# Mus musculus Ccdc186 (Coiled-coil domain-containing protein 186)

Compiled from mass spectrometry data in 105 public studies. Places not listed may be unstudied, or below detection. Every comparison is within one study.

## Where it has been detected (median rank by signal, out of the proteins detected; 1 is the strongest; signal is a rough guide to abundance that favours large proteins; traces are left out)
  MIN6 cells	no. 540 of 8300 (1 study)
  urine	no. 1000 of 2000 (1 study)
  colon epithelial cells	no. 2100 of 7300 (2 studies, 1600 to 2500)
  testis	no. 2300 of 7200 (4 studies, 900 to 3600)
  late 2-cell embryo	no. 2100 of 5200 (2 studies)
  ML-1 cells	no. 2500 of 7000 (1 study)
  activated splenocytes	no. 2100 of 5000 (1 study)
  B16-F10 cells	no. 2600 of 7400 (1 study)
  late 1-cell embryo	no. 2200 of 5200 (2 studies, 2100 to 2300)
  lung fibroblasts	no. 2700 of 7100 (1 study)
  NIH-3T3 cells	no. 2600 of 6200 (2 studies, 2300 to 2900)
  embryo head	no. 2800 of 7400 (1 study)
  round spermatids	no. 2600 of 6100 (2 studies, 2500 to 2600)
  MH22a cells	no. 2700 of 6300 (1 study)
  reticulocytes	no. 1700 of 2500 (1 study)
  bone marrow neutrophils	no. 2100 of 3400 (1 study)
  striatum	no. 3300 of 8800 (1 study)
  MII oocytes	no. 2600 of 5200 (2 studies, 2400 to 2700)
  fibroblasts	no. 3400 of 7900 (1 study)
  brain endothelial cells	no. 3300 of 7200 (1 study)
  natural killer cells	no. 2700 of 4600 (1 study)
  small intestine	no. 3100 of 6000 (2 studies, 2600 to 3600)
  retina	no. 3400 of 7500 (2 studies, 2900 to 4000)
  IMG microglial cells	no. 3400 of 7300 (1 study)
  morula	no. 2600 of 4300 (2 studies, 1500 to 3700)
  oocytes	no. 2400 of 3700 (1 study)
  full-grown oocytes	no. 2600 of 4200 (1 study)
  spermatogonia	no. 3500 of 7300 (1 study)
  liver sinusoidal endothelial cells	no. 3300 of 6500 (1 study)
  podocytes	no. 3500 of 7400 (1 study)
  pancreas	no. 3500 of 7400 (2 studies, 2700 to 4400)
  bone marrow-derived macrophages	no. 3400 of 7000 (2 studies, 3100 to 3800)
  embryonic fibroblasts	no. 3500 of 6900 (8 studies, middle half 3200 to 3800)
  glomeruli	no. 4200 of 9700 (1 study)
  colon epithelium (Mus musculus with Citrobacter rodentium)	no. 3400 of 6300 (1 study)
  embryonic stem cells	no. 3500 of 6700 (4 studies, 2400 to 4900)
  intestinal crypts	no. 2800 of 4100 (1 study)
  kidney	no. 3600 of 6700 (6 studies, 2200 to 4700)
  pancreatic islets	no. 3800 of 7000 (2 studies, 2700 to 4800)
  hepatoma cells	no. 4200 of 8600 (1 study)
  B cells	no. 4000 of 7500 (1 study)
  heart	no. 3600 of 5900 (1 study)
  E0771 cells	no. 3700 of 6000 (1 study)
  hippocampus	no. 3800 of 6200 (2 studies, 2300 to 5300)
  forearm bone	no. 4000 of 6400 (1 study)
  C2C12 cells	no. 4200 of 7200 (1 study)
  mini-oocytes	no. 3900 of 6000 (1 study)
  primary neurons	no. 4800 of 9200 (1 study)
  microglia	no. 4000 of 6200 (1 study)
  liver	no. 4200 of 7100 (5 studies, 2400 to 4900)
  cerebral cortex	no. 4500 of 7700 (2 studies, 4300 to 4700)
  distal colon	no. 4000 of 6000 (1 study)
  bEnd.3 cells	no. 3900 of 5600 (1 study)
  large intestine	no. 4500 of 7300 (1 study)
  intestine	no. 4700 of 7800 (2 studies, 4700 to 4800)
  spinal cord	no. 4500 of 6900 (1 study)
  lung	no. 4400 of 6600 (5 studies, 1900 to 5900)
  lymph node T cells	no. 4700 of 7000 (1 study)
  spermatocytes	no. 4700 of 7000 (1 study)
  mast cells	no. 4600 of 6600 (1 study)
  somites	no. 5100 of 7800 (1 study)
  dorsal root ganglion	no. 5400 of 8800 (2 studies, 5300 to 5500)
  anterior presomitic mesoderm	no. 5100 of 7500 (1 study)
  colon	no. 5600 of 8800 (3 studies, 4400 to 5800)
  spinal cord macrophages	no. 5500 of 8400 (1 study)
  posterior presomitic mesoderm	no. 5200 of 7400 (1 study)

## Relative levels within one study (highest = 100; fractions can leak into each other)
  late 2-cell embryo 100, late 1-cell embryo 96, 4-cell embryo 81, MII oocytes 74, down to blastocyst 21

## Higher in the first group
  primary CD4+ T cells from mice transduced with an empty vector; CD3/CD28 activation for 48 h vs non-stimulated, empty vector: quantified only in Control 48 h (n=4)
  mouse E14 embryonic stem cells cultured without feeders; hypoxia (2% O2, 48 h) vs normoxia (20% O2): 3.5-fold (n=2)
  mouse E14 embryonic stem cells cultured without feeders; hypoxia (2% O2, 7 days) vs normoxia (20% O2): 2.5-fold (n=2)
  immortalized adult-derived mouse microglial (IMG) cells; LPS (24 h) vs untreated, in wild type cells: 1.6-fold (n=3)
  mouse kidney medullary (KM) cells; ethanol vs untreated, in wild-type cells: quantified only in WT EtOH (n=3)
  RAW264.7-Dox-Cas9 mouse macrophage cells with Cas9 induced by doxycycline; Psmb7 knockout vs ROSA control knockout, untreated: 3.4-fold (n=3)
  RAW264.7-Dox-Cas9 mouse macrophage cells with Cas9 induced by doxycycline; Psmb7 knockout vs ROSA control knockout, both stimulated with LPS: 1.9-fold (n=3)
  RAW264.7-Dox-Cas9 mouse macrophage cells with Cas9 induced by doxycycline; LPS vs untreated, in ROSA control knockout cells: 2.7-fold (n=3)
  sorted male germ cells from mouse testis; round spermatids vs late diplotene spermatocytes: 4.3-fold (n=3)
  back skin of adult mice; imiquimod with vehicle gel vs vehicle gel only: 1.9-fold (n=6)

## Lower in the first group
  mouse oocytes and preimplantation embryos; 8-cell embryo vs 4-cell embryo: 1.8-fold (n=3)
  EpCAM+ colonic epithelial cells sorted from distal colon of C57BL/6 mice; wild-type C. rodentium-attached cells (6 dpi) vs uninfected: 1.3-fold (n=3)
  EpCAM+ colonic epithelial cells sorted from distal colon of C57BL/6 mice; CRM12 C. rodentium-attached cells (6 dpi) vs uninfected: 1.6-fold (n=3)
  mouse embryonic fibroblasts and early iPSC colonies during reprogramming with Yamanaka factors; CYLD-deficient vs wild-type, day 3 of reprogramming: 1.8-fold (n=3)
  mouse embryonic fibroblasts and early iPSC colonies during reprogramming with Yamanaka factors; CYLD-deficient vs wild-type, day 4 of reprogramming: 1.8-fold (n=3)
  mouse embryonic stem cell-derived gastruloids; 120 h vs 0 h: 1.5-fold (n=3)
  oocyte-like cells (mini-oocytes) induced in culture from mouse embryonic stem cells vs fully grown oocytes collected from ovaries of mice; 4F mini-oocytes (day 21) vs in vivo fully grown oocytes: 2.1-fold (n=3)
  oocyte-like cells (mini-oocytes) induced in culture from mouse embryonic stem cells vs fully grown oocytes collected from ovaries of mice; 8F mini-oocytes (day 21) vs in vivo fully grown oocytes: 1.8-fold (n=3)
  primary hepatocytes isolated from liver of adult male C57BL/6NTac mice and 2D-cultured vs liver of adult male C57BL/6NTac mice; 24 h 2D culture of primary hepatocytes vs whole liver: 1.7-fold (n=8)
  testes of adult mice; Mov10l1 conditional knockout vs littermate control: 4.2-fold (n=5)
  testis of six-week-old male C57 mice; NHWD870 (4 mg/kg, 3 weeks) vs untreated: 1.7-fold (n=3)

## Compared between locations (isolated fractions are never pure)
  Mus musculus; kidney vs brain: 1.4-fold higher (n=2)

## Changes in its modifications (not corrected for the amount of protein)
  S49 phosphorylation (Q8C9S4): quiescent primary lung fibroblasts from mice, grown to confluence in culture; 450 mOsm/l medium vs 350 mOsm/l control, both at 37 °C: 1.4-fold higher (n=2)
  S49 phosphorylation (Q8C9S4): quiescent primary lung fibroblasts from mice, grown to confluence in culture; 32 °C vs 37 °C, both in 350 mOsm/l medium: 1.5-fold lower (n=2)
  S745 phosphorylation (Q8C9S4): mouse 3T3-L1 adipocytes differentiated in culture; insulin (100 nM, 10 min) vs no insulin, in control cells: 1.6-fold higher (n=6)
  S745 phosphorylation (Q8C9S4): mouse 3T3-L1 adipocytes differentiated in culture; insulin (100 nM, 10 min) vs no insulin, in MPQ-treated cells: 1.6-fold higher (n=4)
  S745 phosphorylation (Q8C9S4): mouse 3T3-L1 adipocytes differentiated in culture; TNF vs untreated, both insulin-stimulated: 1.6-fold higher (n=4)
  S759 phosphorylation (Q8C9S4): mouse 3T3-L1 adipocytes differentiated in culture; TNF vs untreated, both insulin-stimulated: 1.8-fold higher (n=4)